gale (UDP-glucose 4-epimerase) in Danio rerio

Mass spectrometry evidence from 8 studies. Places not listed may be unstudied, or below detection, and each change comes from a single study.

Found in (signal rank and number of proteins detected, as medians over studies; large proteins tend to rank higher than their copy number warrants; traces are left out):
• larval trunk | #680 of 5700 (1 study)
• PAC2 cells | #860 of 6400 (1 study)
• larva | #1500 of 6000 (1 study)
• gastrointestinal tract | #890 of 1700 (1 study)
• endothelial cells | #1100 of 2000 (1 study)
• liver | #1900 of 5200 (1 study)
• sperm | #2600 of 4700 (1 study)
• atrium | #3400 of 5300 (1 study)